== Homo sapiens BMPR1B (Bone morphogenetic protein receptor type-1B) ==

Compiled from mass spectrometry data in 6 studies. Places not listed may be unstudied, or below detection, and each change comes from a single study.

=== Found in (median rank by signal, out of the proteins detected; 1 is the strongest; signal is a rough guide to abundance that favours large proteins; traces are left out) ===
LGG275 astrocytoma cells [#3600 of 5300 (1 study)]

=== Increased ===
day 3 vs day 0 of neuronal induction, 2D culture, in human ReNcell neural stem cells differentiated into neurons: 3.4x (n=2)
day 8 vs day 0 of neuronal induction, 2D culture, in human ReNcell neural stem cells differentiated into neurons: 3.4x (n=2)
day 18 vs day 0 of neuronal induction, 2D culture, in human ReNcell neural stem cells differentiated into neurons: 2.4x (n=2)
day 3 vs day 0 of neuronal induction, 3D culture, in human ReNcell neural stem cells differentiated into neurons: 2.9x (n=2); this study has 2 more such comparisons
1 nM R1881 for 14 h vs DMSO, in human VCaP prostate cancer cells after 2 days in hormone-deprived medium: 1.9x (n=3)
1 nM R1881 for 28 h vs DMSO, in human VCaP prostate cancer cells after 2 days in hormone-deprived medium: 2.6x (n=3)

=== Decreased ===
influenza A virus infection (18 h) vs mock, in human A549 cells: 1.6x (n=3)
narciclasine (24 h) vs DMSO, in human HMC3 microglial cells: 3.6x (n=3)
VZV infection (48 h) vs uninfected, in human SK-N-BE2 neuroblastoma cells: 1.8x (n=12)
VZV infection (22 h) vs uninfected, in human SK-N-BE2 neuroblastoma cells: 1.7x (n=4)